== frdC (Fumarate reductase subunit C) in Escherichia coli [P0A8Q0] ==

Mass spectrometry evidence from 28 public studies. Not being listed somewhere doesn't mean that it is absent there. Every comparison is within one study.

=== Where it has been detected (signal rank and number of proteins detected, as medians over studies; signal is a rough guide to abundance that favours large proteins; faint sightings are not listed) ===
• cultured cells; rank 700 of 1900 (22 studies, middle half 530 to 860)
• biofilm; rank 870 of 2400 (1 study)
• cultured cells (Escherichia coli with Eggerthella lenta); rank 720 of 1300 (1 study)
• cultured cells (Escherichia coli with Escherichia phage hildybeyeler); rank 1300 of 2400 (1 study)

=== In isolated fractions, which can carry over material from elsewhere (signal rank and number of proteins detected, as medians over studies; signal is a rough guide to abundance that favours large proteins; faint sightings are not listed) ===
• cultured cells, insoluble fraction; rank 260 of 1900 (1 study)
• cultured cells, Tris/Triton X-100-soluble fraction; rank 200 of 820 (1 study)
• cultured cells, membrane vesicles, gradient fraction 5; rank 310 of 2000 (1 study)
• cultured cells, membranes; rank 370 of 2000 (1 study)
• cultured cells, membrane vesicles, gradient fraction 6; rank 390 of 2000 (1 study)
• cultured cells, membrane vesicles, gradient fraction 4; rank 420 of 2000 (1 study)
• cultured cells, membrane vesicles, gradient fraction 3; rank 410 of 1600 (1 study)
• cultured cells, membrane vesicles, gradient fraction 7; rank 500 of 2000 (1 study)

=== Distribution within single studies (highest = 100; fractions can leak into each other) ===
• fractions of cultured cells: membrane vesicles, gradient fraction 5 100, membrane vesicles, gradient fraction 4 87, membranes 81, membrane vesicles, gradient fraction 6 73, down to membrane vesicles 29
• fractions of cultured cells: Tris/Triton X-100-soluble fraction 100, Tris/SDS-soluble fraction 24

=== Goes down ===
• dnaKJ deletion vs wild type, in Escherichia coli MG1655 cells grown in LB: 2.8-fold (n=2)
• dnaKJ and lon deletion vs wild type, in Escherichia coli MG1655 cells grown in LB: 1.8-fold (n=2)
• CP4-57 prophage deletion vs wild type, both with pMW118 vector, in Escherichia coli BW25113 cultures carrying the pMW118 vector: 2.1-fold (n=3)
• aerobic vs anaerobic growth, wild type, in uropathogenic Escherichia coli CFT073 cells grown in MOPS glucose minimal medium: 37-fold (n=3)
• 90 min outgrowth vs stationary phase (0 min), in Escherichia coli K-12 cells growing in LB: 3.9-fold (n=2)
• hfq deletion vs wild type, in Escherichia coli K-12 MG1655 cells grown in Gutnick minimal medium and nitrogen-starved for 24 h: 1.4-fold (n=3)
• nitroxoline-resistant mutant M10 vs wild type, in Escherichia coli ATCC 25922 grown to early stationary phase in Mueller-Hinton broth: 1.5-fold (n=4)
• lon E240K suppressor vs rnpA49 parent, both at 40 C, in Escherichia coli K-12 MG1655 cultures: 1.7-fold (n=2)
• 5x rnpA49 amplification vs rnpA49 parent, both at 40 C, in Escherichia coli K-12 MG1655 cultures: 1.9-fold (n=2)

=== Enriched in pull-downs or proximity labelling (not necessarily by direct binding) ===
• RpoB-SPA pull-down vs untagged K12 mock pull-down, in anti-FLAG pull-downs from Escherichia coli K12 lysate with TEV elution: 2.6-fold (n=3, technical repeats)

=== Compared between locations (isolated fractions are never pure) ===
• Tris/Triton X-100-soluble fraction vs Tris-soluble fraction, in Escherichia coli K-12 MG1655 cells grown in LB to early stationary phase: quantified only in Triton-soluble (n=3)